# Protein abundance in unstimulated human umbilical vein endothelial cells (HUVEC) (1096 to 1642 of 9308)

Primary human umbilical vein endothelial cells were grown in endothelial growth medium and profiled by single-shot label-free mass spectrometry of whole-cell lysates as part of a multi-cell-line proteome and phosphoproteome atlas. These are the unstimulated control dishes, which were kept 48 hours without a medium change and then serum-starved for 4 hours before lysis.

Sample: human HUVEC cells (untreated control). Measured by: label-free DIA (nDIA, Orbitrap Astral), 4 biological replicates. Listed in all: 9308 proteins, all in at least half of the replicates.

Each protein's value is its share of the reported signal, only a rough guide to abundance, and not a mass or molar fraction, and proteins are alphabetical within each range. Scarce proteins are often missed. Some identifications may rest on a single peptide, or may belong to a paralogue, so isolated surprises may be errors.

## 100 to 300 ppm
Symbol	Protein name
ABCC3	ATP-binding cassette sub-family C member 3
ACADVL	Very long-chain specific acyl-CoA dehydrogenase, mitochondrial
ACIN1	Apoptotic chromatin condensation inducer in the nucleus
ACO1	Cytoplasmic aconitate hydratase
ACOT13	Acyl-coenzyme A thioesterase 13
ACOT9	Acyl-coenzyme A thioesterase 9, mitochondrial
ACSL3	Fatty acid CoA ligase Acsl3
ACTL6A	Actin-like protein 6A
ACYP1	Acylphosphatase-1
ADK	Adenosine kinase
ADPRS	ADP-ribosylhydrolase ARH3
AIFM1	Apoptosis-inducing factor 1, mitochondrial
AKR7A2	Aflatoxin B1 aldehyde reductase member 2
ALCAM	CD166 antigen
ANXA13	Annexin A13
AP1G1	AP-1 complex subunit gamma-1
AP2B1	AP-2 complex subunit beta
AP2M1	AP-2 complex subunit mu
AP2S1	AP-2 complex subunit sigma
AP3D1	AP-3 complex subunit delta-1
AP3S1	AP-3 complex subunit sigma-1
APP	Amyloid-beta precursor protein
ARF5	ADP-ribosylation factor 5
ARFIP1	Arfaptin-1
ARHGAP17	Rho GTPase-activating protein 17
ARL1	ADP-ribosylation factor-like protein 1
ARL2	ADP-ribosylation factor-like protein 2
ARL6IP5	PRA1 family protein 3
ARL8B	ADP-ribosylation factor-like protein 8B
ARPP19	cAMP-regulated phosphoprotein 19
ASNS	Asparagine synthetase [glutamine-hydrolyzing]
ASPH	Aspartyl/asparaginyl beta-hydroxylase
ATP5F1E/ATP5F1EP2	ATP synthase F(1) complex subunit epsilon, mitochondrial
ATP6V1A	V-type proton ATPase catalytic subunit A
ATP6V1B2	V-type proton ATPase subunit B, brain isoform
ATP6V1E1	V-type proton ATPase subunit E 1
ATP6V1G1	V-type proton ATPase subunit G 1
ATXN2L	Ataxin-2-like protein
BAG2	BAG family molecular chaperone regulator 2
BAG3	BAG family molecular chaperone regulator 3
BAG6	Large proline-rich protein BAG6
BCAT1	Branched-chain-amino-acid aminotransferase, cytosolic
BCL2L13	Bcl-2-like protein 13
BOLA2	BolA-like protein 2
BPNT2	Golgi-resident adenosine 3',5'-bisphosphate 3'-phosphatase
BROX	BRO1 domain-containing protein BROX
BTF3L4	Transcription factor BTF3 homolog 4
BUB3	Mitotic checkpoint protein BUB3
C10orf67	Uncharacterized protein C10orf67, mitochondrial
C11orf97	Uncharacterized protein C11orf97
C12orf57	Protein C10
C1QBP	Complement component 1 Q subcomponent-binding protein, mitochondrial
C3	Complement C3
CARHSP1	Calcium-regulated heat-stable protein 1
CASP3	Caspase-3
CAST	Calpastatin
CAT	Catalase
CBX3	Chromobox protein homolog 3
CCDC124	Coiled-coil domain-containing protein 124
CCDC18	Coiled-coil domain-containing protein 18
CCDC50	Coiled-coil domain-containing protein 50
CD2AP	CD2-associated protein
CFDP1	Craniofacial development protein 1
CFL2	Cofilin-2
CHD4	Chromodomain-helicase-DNA-binding protein 4
CHLSN	Protein cholesin
CHST2	Carbohydrate sulfotransferase 2
CHTOP	Chromatin target of PRMT1 protein
CISD2	CDGSH iron-sulfur domain-containing protein 2
CKAP5	Cytoskeleton-associated protein 5
CLASP1	CLIP-associating protein 1
CLINT1	Clathrin interactor 1
CLU	Clusterin
CNP	2',3'-cyclic-nucleotide 3'-phosphodiesterase
COL18A1	Collagen alpha-1(XVIII) chain
COLGALT1	Procollagen galactosyltransferase 1
COMT	Catechol O-methyltransferase
COPG2	Coatomer subunit gamma-2
COPS2	COP9 signalosome complex subunit 2
COPS4	COP9 signalosome complex subunit 4
COPS6	COP9 signalosome complex subunit 6
COX6C	Cytochrome c oxidase subunit 6C
CPNE3	Copine-3
CPOX	Oxygen-dependent coproporphyrinogen-III oxidase, mitochondrial
CPSF7	Cleavage and polyadenylation specificity factor subunit 7
CPT1A	Carnitine O-palmitoyltransferase 1, liver isoform
CRK	Adapter molecule crk
CRTAP	Cartilage-associated protein
CRYZ	Quinone oxidoreductase
CSDE1	Cold shock domain-containing protein E1
CSK	Tyrosine-protein kinase CSK
CSNK2A1	Casein kinase II subunit alpha
CSNK2B	Casein kinase II subunit beta
CTBP1	C-terminal-binding protein 1
CTNNA2	Catenin alpha-2
CTPS2	CTP synthase 2
CTSC	Dipeptidyl peptidase 1
CTSZ	Cathepsin Z
CUL4B	Cullin-4B
CUTA	Protein CutA
CYB5R1	NADH-cytochrome b5 reductase 1
CYRIB	CYFIP-related Rac1 interactor B
CZIB	CXXC motif containing zinc binding protein
DAP3	Small ribosomal subunit protein mS29
DCPS	m7GpppX diphosphatase
DCTN1	Dynactin subunit 1
DCTN3	Dynactin subunit 3
DDAH1	N(G),N(G)-dimethylarginine dimethylaminohydrolase 1
DDT	D-dopachrome decarboxylase
DDX19A	ATP-dependent RNA helicase DDX19A
DDX23	Probable ATP-dependent RNA helicase DDX23
DDX42	ATP-dependent RNA helicase DDX42
DHCR24	Delta(24)-sterol reductase
DHCR7	7-dehydrocholesterol reductase
DIAPH1	Protein diaphanous homolog 1
DKC1	H/ACA ribonucleoprotein complex subunit DKC1
DNAJA2	DnaJ homolog subfamily A member 2
DNAJB1	DnaJ homolog subfamily B member 1
DNAJC10	DnaJ homolog subfamily C member 10
DNAJC7	DnaJ homolog subfamily C member 7
DNAJC8	DnaJ homolog subfamily C member 8
DNAJC9	DnaJ homolog subfamily C member 9
DNPEP	Aspartyl aminopeptidase
DPP3	Dipeptidyl peptidase 3
DR1	Protein Dr1
DTD1	D-aminoacyl-tRNA deacylase 1
DUSP23	Dual specificity protein phosphatase 23
DUT	Deoxyuridine 5'-triphosphate nucleotidohydrolase, mitochondrial
DYNLL1	Dynein light chain 1, cytoplasmic
EBNA1BP2	Probable rRNA-processing protein EBP2
ECH1	Delta(3,5)-Delta(2,4)-dienoyl-CoA isomerase, mitochondrial
ECI1	Enoyl-CoA delta isomerase 1, mitochondrial
EEA1	Early endosome antigen 1
EEF1E1	Eukaryotic translation elongation factor 1 epsilon-1
EHD2	EH domain-containing protein 2
EIF2AK2	Interferon-induced, double-stranded RNA-activated protein kinase
EIF2B1	Translation initiation factor eIF2B subunit alpha
EIF3H	Eukaryotic translation initiation factor 3 subunit H
EIF3K	Eukaryotic translation initiation factor 3 subunit K
EIF3M	Eukaryotic translation initiation factor 3 subunit M
EIF4G2	Eukaryotic translation initiation factor 4 gamma 2
EIF4G3	Eukaryotic translation initiation factor 4 gamma 3
EIF5A2	Eukaryotic translation initiation factor 5A-2
EMG1	Ribosomal RNA small subunit methyltransferase NEP1
ENOPH1	Enolase-phosphatase E1
EPB41L3	Band 4.1-like protein 3
EPHA2	Ephrin type-A receptor 2
EPS15L1	Epidermal growth factor receptor substrate 15-like 1
ERGIC1	Endoplasmic reticulum-Golgi intermediate compartment protein 1
ERLIN1	Erlin-1
EXOSC9	Exosome complex component RRP45
FAF2	FAS-associated factor 2
FAM98B	Protein FAM98B
FARSA	Phenylalanine--tRNA ligase alpha subunit
FBLIM1	Filamin-binding LIM protein 1
FDXR	NADPH:adrenodoxin oxidoreductase, mitochondrial
FERMT1	Fermitin family homolog 1
FERMT2	Fermitin family homolog 2
FHL1	Four and a half LIM domains protein 1
FILIP1L	Filamin A-interacting protein 1-like
FIP1L1	Pre-mRNA 3'-end-processing factor FIP1
FLOT1	Flotillin-1
FLOT2	Flotillin-2
FSTL1	Follistatin-related protein 1
FXR1	RNA-binding protein FXR1
GAA	Lysosomal alpha-glucosidase
GALNT2	Polypeptide N-acetylgalactosaminyltransferase 2
GCN1	Stalled ribosome sensor GCN1
GFPT1	Glutamine--fructose-6-phosphate aminotransferase [isomerizing] 1
GLS	Glutaminase kidney isoform, mitochondrial
GMPPB	Mannose-1-phosphate guanylyltransferase catalytic subunit beta
GNAS	Guanine nucleotide-binding protein G(s) subunit alpha isoforms XLas
GNB1	Guanine nucleotide-binding protein G(I)/G(S)/G(T) subunit beta-1
GNL3	Guanine nucleotide-binding protein-like 3
GNPNAT1	Glucosamine 6-phosphate N-acetyltransferase
GNS	N-acetylglucosamine-6-sulfatase
GORASP2	Golgi reassembly-stacking protein 2
GPD2	Glycerol-3-phosphate dehydrogenase, mitochondrial
GPS1	COP9 signalosome complex subunit 1
GPX4	Phospholipid hydroperoxide glutathione peroxidase GPX4
GPX8	Probable glutathione peroxidase 8
GRB2	Growth factor receptor-bound protein 2
GSDMD	Gasdermin-D
GSN	Gelsolin
GSPT2	Eukaryotic peptide chain release factor GTP-binding subunit ERF3B
GSTM3	Glutathione S-transferase Mu 3
GTF2F2	General transcription factor IIF subunit 2
HACD3	Very-long-chain (3R)-3-hydroxyacyl-CoA dehydratase 3
HCFC1	Host cell factor 1
HCLS1	Hematopoietic lineage cell-specific protein
HEBP2	Heme-binding protein 2
HINT1	Adenosine 5'-monophosphoramidase HINT1
HINT2	Adenosine 5'-monophosphoramidase HINT2
HMGA2	High mobility group protein HMGI-C
HMGN1	Non-histone chromosomal protein HMG-14
HMOX2	Heme oxygenase 2
HNRNPUL2	Heterogeneous nuclear ribonucleoprotein U-like protein 2
HUWE1	E3 ubiquitin-protein ligase HUWE1
IDH3A	Isocitrate dehydrogenase [NAD] subunit alpha, mitochondrial
IDI1	Isopentenyl-diphosphate Delta-isomerase 1
IFI16	Gamma-interferon-inducible protein 16
IGF2BP1	Insulin-like growth factor 2 mRNA-binding protein 1
IGFBP7	Insulin-like growth factor-binding protein 7
IK	Protein Red
ILK	Scaffold protein ILK
IMPA1	Inositol monophosphatase 1
IMUP	Immortalization up-regulated protein
IPO9	Importin-9
ISOC1	Isochorismatase domain-containing protein 1
ITGA2	Integrin alpha-2
ITGA3	Integrin alpha-3
KCTD12	BTB/POZ domain-containing protein KCTD12
KIF13B	Kinesin-like protein KIF13B
KLC1	Kinesin light chain 1
KLC2	Kinesin light chain 2
KLC3	Kinesin light chain 3
KPNA2	Importin subunit alpha-1
LAMB1	Laminin subunit beta-1
LANCL1	Glutathione S-transferase LANCL1
LARP1	La-related protein 1
LBR	Delta(14)-sterol reductase LBR
LETM1	Mitochondrial proton/calcium exchanger protein
LIMA1	LIM domain and actin-binding protein 1
LONP1	Lon protease homolog, mitochondrial
LOXL2	Lysyl oxidase homolog 2
LRRC40	Leucine-rich repeat-containing protein 40
LRRC47	Leucine-rich repeat-containing protein 47
LSM2	U6 snRNA-associated Sm-like protein LSm2
LSM3	U6 snRNA-associated Sm-like protein LSm3
LSM4	U6 snRNA-associated Sm-like protein LSm4
LSM8	U6 snRNA-associated Sm-like protein LSm8
LUC7L	Putative RNA-binding protein Luc7-like 1
LYPLA2	Acyl-protein thioesterase 2
MACF1	Microtubule-actin cross-linking factor 1, isoforms 1/2/3/4/5
MAGT1	Dolichyl-diphosphooligosaccharide--protein glycosyltransferase subunit MAGT1
MAP2K2	Dual specificity mitogen-activated protein kinase kinase 2
MAP4K4	Mitogen-activated protein kinase kinase kinase kinase 4
MAPK15	Mitogen-activated protein kinase 15
MAPK1IP1L	MAPK-interacting and spindle-stabilizing protein-like
MAPK3	Mitogen-activated protein kinase 3
MBOAT7	Membrane-bound acylglycerophosphatidylinositol O-acyltransferase MBOAT7
MCM2	DNA replication licensing factor MCM2
MCM3	DNA replication licensing factor MCM3
MCM6	DNA replication licensing factor MCM6
MCTS1	Malignant T-cell-amplified sequence 1
MGST2	Microsomal glutathione S-transferase 2
MLEC	Malectin
MOB1B	MOB kinase activator 1B
MOGS	Mannosyl-oligosaccharide glucosidase
MPDU1	Mannose-P-dolichol utilization defect 1 protein
MPST	3-mercaptopyruvate sulfurtransferase
MRPL18	Large ribosomal subunit protein uL18m
MRPL19	Large ribosomal subunit protein bL19m
MRPL54	Large ribosomal subunit protein mL54
MRPS2	Small ribosomal subunit protein uS2m
MRPS34	Small ribosomal subunit protein mS34
MRPS7	Small ribosomal subunit protein uS7m
MRTO4	mRNA turnover protein 4 homolog
MSI2	RNA-binding protein Musashi homolog 2
MTAP	S-methyl-5'-thioadenosine phosphorylase
MTDH	Protein LYRIC
MTHFD1L	Monofunctional C1-tetrahydrofolate synthase, mitochondrial
MTHFD2	Bifunctional methylenetetrahydrofolate dehydrogenase/cyclohydrolase, mitochondrial
MYADM	Myeloid-associated differentiation marker
MYBBP1A	Myb-binding protein 1A
NAA50	N-alpha-acetyltransferase 50
NAPA	Alpha-soluble NSF attachment protein
NCBP1	Nuclear cap-binding protein subunit 1
NCKAP1	Nck-associated protein 1
NCSTN	Nicastrin
NDUFA10	NADH dehydrogenase [ubiquinone] 1 alpha subcomplex subunit 10, mitochondrial
NDUFA2	NADH dehydrogenase [ubiquinone] 1 alpha subcomplex subunit 2
NDUFA4	Cytochrome c oxidase subunit NDUFA4
NDUFA8	NADH dehydrogenase [ubiquinone] 1 alpha subcomplex subunit 8
NDUFA9	NADH dehydrogenase [ubiquinone] 1 alpha subcomplex subunit 9, mitochondrial
NDUFB1	NADH dehydrogenase [ubiquinone] 1 beta subcomplex subunit 1
NDUFB10	NADH dehydrogenase [ubiquinone] 1 beta subcomplex subunit 10
NDUFB4	NADH dehydrogenase [ubiquinone] 1 beta subcomplex subunit 4
NDUFB9	NADH dehydrogenase [ubiquinone] 1 beta subcomplex subunit 9
NDUFS1	NADH-ubiquinone oxidoreductase 75 kDa subunit, mitochondrial
NDUFS3	NADH dehydrogenase [ubiquinone] iron-sulfur protein 3, mitochondrial
NDUFS8	NADH dehydrogenase [ubiquinone] iron-sulfur protein 8, mitochondrial
NEK9	Serine/threonine-protein kinase Nek9
NHP2	H/ACA ribonucleoprotein complex subunit 2
NNT	NAD(P) transhydrogenase, mitochondrial
NOMO2	BOS complex subunit NOMO2
NOP56	Nucleolar protein 56
NOP58	Nucleolar protein 58
NPLOC4	Nuclear protein localization protein 4 homolog
NPM3	Nucleoplasmin-3
NSDHL	Sterol-4-alpha-carboxylate 3-dehydrogenase, decarboxylating
NSFL1C	NSFL1 cofactor p47
NSUN2	RNA cytosine C(5)-methyltransferase NSUN2
NUCB2	Nucleobindin-2
NUMA1	Nuclear mitotic apparatus protein 1
NUP107	Nuclear pore complex protein Nup107
NUP153	Nuclear pore complex protein Nup153
OCIAD1	OCIA domain-containing protein 1
OGDH	2-oxoglutarate dehydrogenase complex component E1
OSTF1	Osteoclast-stimulating factor 1
P3H1	Prolyl 3-hydroxylase 1
P4HA1	Prolyl 4-hydroxylase subunit alpha-1
PACSIN2	Protein kinase C and casein kinase substrate in neurons protein 2
PAFAH1B3	Platelet-activating factor acetylhydrolase IB subunit alpha1
PAIP1	Polyadenylate-binding protein-interacting protein 1
PALM2AKAP2	PALM2-AKAP2 fusion protein
PAPSS1	Bifunctional 3'-phosphoadenosine 5'-phosphosulfate synthase 1
PAPSS2	Bifunctional 3'-phosphoadenosine 5'-phosphosulfate synthase 2
PARP4	Protein mono-ADP-ribosyltransferase PARP4
PARVA	Alpha-parvin
PCK2	Phosphoenolpyruvate carboxykinase [GTP], mitochondrial
PDCD6	Programmed cell death protein 6
PECAM1	Platelet endothelial cell adhesion molecule
PFAS	Phosphoribosylformylglycinamidine synthase
PGAM5	Serine/threonine-protein phosphatase PGAM5, mitochondrial
PGM3	Phosphoacetylglucosamine mutase
PHF5A	PHD finger-like domain-containing protein 5A
PIN4	Peptidyl-prolyl cis-trans isomerase NIMA-interacting 4
PIR	Pirin
PITRM1	Presequence protease, mitochondrial
PLBD2	Putative phospholipase B-like 2
PLD3	5'-3' exonuclease PLD3
PMM2	Phosphomannomutase 2
PMPCA	Mitochondrial-processing peptidase subunit alpha
PMPCB	Mitochondrial-processing peptidase subunit beta
PMVK	Phosphomevalonate kinase
PNN	Pinin
PNPT1	Polyribonucleotide nucleotidyltransferase 1, mitochondrial
PODXL	Podocalyxin
POLR2B	DNA-directed RNA polymerase II subunit RPB2
PPA2	Inorganic pyrophosphatase 2, mitochondrial
PPAT	Amidophosphoribosyltransferase
PPID	Peptidyl-prolyl cis-trans isomerase D
PPIH	Peptidyl-prolyl cis-trans isomerase H
PPIL1	Peptidyl-prolyl cis-trans isomerase-like 1
PPM1F	Protein phosphatase 1F
PPM1G	Protein phosphatase 1G
PPME1	Protein phosphatase methylesterase 1
PPP1CC	Serine/threonine-protein phosphatase PP1-gamma catalytic subunit
PPP1R14B	Protein phosphatase 1 regulatory subunit 14B
PPP1R7	Protein phosphatase 1 regulatory subunit 7
PPP5C	Serine/threonine-protein phosphatase 5
PPT1	Palmitoyl-protein thioesterase 1
PQBP1	Polyglutamine-binding protein 1
PRKAA1	5'-AMP-activated protein kinase catalytic subunit alpha-1
PRKACB	cAMP-dependent protein kinase catalytic subunit beta
PRKAR1A	cAMP-dependent protein kinase type I-alpha regulatory subunit
PRKAR2A	cAMP-dependent protein kinase type II-alpha regulatory subunit
PRMT5	Protein arginine N-methyltransferase 5
PRPF40A	Pre-mRNA-processing factor 40 homolog A
PRPF6	Pre-mRNA-processing factor 6
PRPS2	Ribose-phosphate pyrophosphokinase 2
PRRC2C	Protein PRRC2C
PSIP1	PC4 and SFRS1-interacting protein
PSMD10	26S proteasome non-ATPase regulatory subunit 10
PSMD6	26S proteasome non-ATPase regulatory subunit 6
PSME2	Proteasome activator complex subunit 2
PTGFRN	Prostaglandin F2 receptor negative regulator
PYCARD	Apoptosis-associated speck-like protein containing a CARD
PYCR2	Pyrroline-5-carboxylate reductase 2
QKI	KH domain-containing RNA-binding protein QKI
RAB18	Ras-related protein Rab-18
RAB21	Ras-related protein Rab-21
RAB35	Ras-related protein Rab-35
RAB6A	Ras-related protein Rab-6A
RAB6D	Ras-related protein Rab-6D
RAI14	Ankycorbin
RALA	Ras-related protein Ral-A
RALB	Ras-related protein Ral-B
RAP1GDS1	Rap1 GTPase-GDP dissociation stimulator 1
RBM25	RNA-binding protein 25
RBM3	RNA-binding protein 3
RBM39	RNA-binding protein 39
RBMS1	RNA-binding motif, single-stranded-interacting protein 1
RBX1	E3 ubiquitin-protein ligase RBX1
RCC1	Regulator of chromosome condensation
RCC2	Protein RCC2
RCN2	Reticulocalbin-2
RDH11	Retinol dehydrogenase 11
RECQL	ATP-dependent DNA helicase Q1
RHEB	GTP-binding protein Rheb
RHOC	Rho-related GTP-binding protein RhoC
RNPEP	Aminopeptidase B
RO60	RNA-binding protein RO60
RPL36A	Large ribosomal subunit protein eL42
RPS27	Small ribosomal subunit protein eS27
RPS4Y1	Small ribosomal subunit protein eS4, Y isoform 1
RRM1	Ribonucleoside-diphosphate reductase large subunit
RRM2	Ribonucleoside-diphosphate reductase subunit M2
RTF1	RNA polymerase-associated protein RTF1 homolog
SAE1	SUMO-activating enzyme subunit 1
SAFB	Scaffold attachment factor B1
SAMM50	Sorting and assembly machinery component 50 homolog
SCAMP3	Secretory carrier-associated membrane protein 3
SCARB2	Lysosome membrane protein 2
SCCPDH	Saccharopine dehydrogenase-like oxidoreductase
SDCBP	Syntenin-1
SDHA	Succinate dehydrogenase [ubiquinone] flavoprotein subunit, mitochondrial
SDHB	Succinate dehydrogenase [ubiquinone] iron-sulfur subunit, mitochondrial
SEC11A	Signal peptidase complex catalytic subunit SEC11A
SEC24D	Protein transport protein Sec24D
SEPTIN10	Septin-10
SF1	Splicing factor 1
SF3A1	Splicing factor 3A subunit 1
SGTA	Small glutamine-rich tetratricopeptide repeat-containing protein alpha
SH3GLB1	Endophilin-B1
SLC16A1	Monocarboxylate transporter 1
SLC16A3	Monocarboxylate transporter 4
SLC1A5	Neutral amino acid transporter B(0)
SLC25A13	Electrogenic aspartate/glutamate antiporter SLC25A13, mitochondrial
SLC25A22	Mitochondrial glutamate carrier 1
SLC25A24	Mitochondrial adenyl nucleotide antiporter SLC25A24
SLC29A1	Equilibrative nucleoside transporter 1
SLC4A7	Sodium bicarbonate cotransporter 3
SLK	STE20-like serine/threonine-protein kinase
SNAP23	Synaptosomal-associated protein 23
SNCB	Beta-synuclein
SNCG	Gamma-synuclein
SNRNP200	U5 small nuclear ribonucleoprotein 200 kDa helicase
SNRPB2	U2 small nuclear ribonucleoprotein B''
SNRPGP15	Putative small nuclear ribonucleoprotein G-like protein 15
SNW1	SNW domain-containing protein 1
SNX2	Sorting nexin-2
SNX6	Sorting nexin-6
SORD	Sorbitol dehydrogenase
SP140L	Nuclear body protein SP140-like protein
SPATC1L	Speriolin-like protein
SPCS1	Signal peptidase complex subunit 1
SPTBN2	Spectrin beta chain, non-erythrocytic 2
SRP54	Signal recognition particle subunit SRP54
SRP68	Signal recognition particle subunit SRP68
SRRT	Serrate RNA effector molecule homolog
STAT1	Signal transducer and activator of transcription 1-alpha/beta
STAU1	Double-stranded RNA-binding protein Staufen homolog 1
STK24	Serine/threonine-protein kinase 24
STOM	Stomatin
STX12	Syntaxin-12
SUCLG1	Succinate--CoA ligase [ADP/GDP-forming] subunit alpha, mitochondrial
SUCLG2	Succinate--CoA ligase [GDP-forming] subunit beta, mitochondrial
SUMF2	Inactive C-alpha-formylglycine-generating enzyme 2
SYPL1	Synaptophysin-like protein 1
TAX1BP3	Tax1-binding protein 3
TBCB	Tubulin-folding cofactor B
TBL1XR1	F-box-like/WD repeat-containing protein TBL1XR1
TCOF1	Treacle protein
TES	Testin
TFG	Protein TFG
TIAL1	Nucleolysin TIAR
TIGAR	Fructose-2,6-bisphosphatase TIGAR
TIMM50	Mitochondrial import inner membrane translocase subunit TIM50
TJP1	Tight junction protein 1
TJP2	Tight junction protein 2
TM9SF2	Transmembrane 9 superfamily member 2
TM9SF3	Transmembrane 9 superfamily member 3
TMED7	Transmembrane emp24 domain-containing protein 7
TMEM123	Porimin
TMEM65	Transmembrane protein 65
TMX3	Protein disulfide-isomerase TMX3
TOMM40	Mitochondrial import receptor subunit TOM40 homolog
TOMM70	Mitochondrial import receptor subunit TOM70
TOP2A	DNA topoisomerase 2-alpha
TOP2B	DNA topoisomerase 2-beta
TOR1AIP1	Torsin-1A-interacting protein 1
TP53I3	Quinone oxidoreductase PIG3
TPP2	Tripeptidyl-peptidase 2
TRAM1	Translocating chain-associated membrane protein 1
TRAPPC3	Trafficking protein particle complex subunit 3
TRIM25	E3 ubiquitin/ISG15 ligase TRIM25
TRIP10	Cdc42-interacting protein 4
TRIR	Telomerase RNA component interacting RNase
TST	Thiosulfate sulfurtransferase
TTC1	Tetratricopeptide repeat protein 1
TTLL12	Tubulin--tyrosine ligase-like protein 12
TUBA1C	Tubulin alpha-1C chain
UAP1	UDP-N-acetylhexosamine pyrophosphorylase
UAP1L1	UDP-N-acetylhexosamine pyrophosphorylase-like protein 1
UBA2	SUMO-activating enzyme subunit 2
UBA3	NEDD8-activating enzyme E1 catalytic subunit
UBA6	Ubiquitin-like modifier-activating enzyme 6
UBE2M	NEDD8-conjugating enzyme Ubc12
UBQLN2	Ubiquilin-2
UBQLN4	Ubiquilin-4
UBR4	E3 ubiquitin-protein ligase UBR4
UFL1	E3 UFM1-protein ligase 1
UGGT1	UDP-glucose:glycoprotein glucosyltransferase 1
UMPS	Uridine 5'-monophosphate synthase
UPF1	Regulator of nonsense transcripts 1
UROD	Uroporphyrinogen decarboxylase
USP10	Ubiquitin carboxyl-terminal hydrolase 10
VASP	Vasodilator-stimulated phosphoprotein
VBP1	Prefoldin subunit 3
VPS29	Vacuolar protein sorting-associated protein 29
WASHC5	WASH complex subunit 5
WDR43	WD repeat-containing protein 43
XPNPEP1	Xaa-Pro aminopeptidase 1
XPO5	Exportin-5
YES1	Tyrosine-protein kinase Yes
ZNF207	BUB3-interacting and GLEBS motif-containing protein ZNF207

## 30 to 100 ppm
Symbol	Protein name
ACAD9	Complex I assembly factor ACAD9, mitochondrial
ACADM	Medium-chain specific acyl-CoA dehydrogenase, mitochondrial
ACBD3	Golgi resident protein GCP60
ADAR	Double-stranded RNA-specific adenosine deaminase
AGPS	Alkyldihydroxyacetonephosphate synthase, peroxisomal
ARHGAP18	Rho GTPase-activating protein 18
BPNT1	3'(2'),5'-bisphosphate nucleotidase 1
CRKL	Crk-like protein
CYRIA	CYFIP-related Rac1 interactor A
DUSP3	Dual specificity protein phosphatase 3
ECPAS	Proteasome adapter and scaffold protein ECM29
EIF4EBP1	Eukaryotic translation initiation factor 4E-binding protein 1
FAHD1	Oxaloacetate tautomerase FAHD1, mitochondrial
FUBP3	Far upstream element-binding protein 3
GAR1	H/ACA ribonucleoprotein complex subunit 1
GFUS	GDP-L-fucose synthase
HERC4	Probable E3 ubiquitin-protein ligase HERC4
HSPA1L	Heat shock 70 kDa protein 1-like
ISG15	Ubiquitin-like protein ISG15
LAMTOR5	Ragulator complex protein LAMTOR5
MAP2K1	Dual specificity mitogen-activated protein kinase kinase 1
MYCBP	c-Myc-binding protein
NAPG	Gamma-soluble NSF attachment protein
NCK1	SH2/SH3 adapter protein NCK1
NDUFAB1	Acyl carrier protein, mitochondrial
NELFB	Negative elongation factor B
NUP88	Nuclear pore complex protein Nup88
PCYT1B	Choline-phosphate cytidylyltransferase B
PDXK	Pyridoxal kinase
PKN1	Serine/threonine-protein kinase N1
PSMG1	Proteasome assembly chaperone 1
RAB32	Ras-related protein Rab-32
RANBP3	Ran-binding protein 3
RGPD8	RANBP2-like and GRIP domain-containing protein 8
RPF2	Ribosome production factor 2 homolog
RRAS2	Ras-related protein R-Ras2
SART3	Spliceosome associated factor 3, U4/U6 recycling protein
SELENBP1	Methanethiol oxidase
SEPTIN6	Septin-6
SF3B6	Splicing factor 3B subunit 6
SNRNP40	U5 small nuclear ribonucleoprotein 40 kDa protein
SNX9	Sorting nexin-9
SRPRA	Signal recognition particle receptor subunit alpha
TIMM13	Mitochondrial import inner membrane translocase subunit Tim13
TMEM214	Transmembrane protein 214
TMEM258	Dolichyl-diphosphooligosaccharide--protein glycosyltransferase subunit TMEM258
UBE2D2	Ubiquitin-conjugating enzyme E2 D2
UCHL3	Ubiquitin carboxyl-terminal hydrolase isozyme L3
WBP11	WW domain-binding protein 11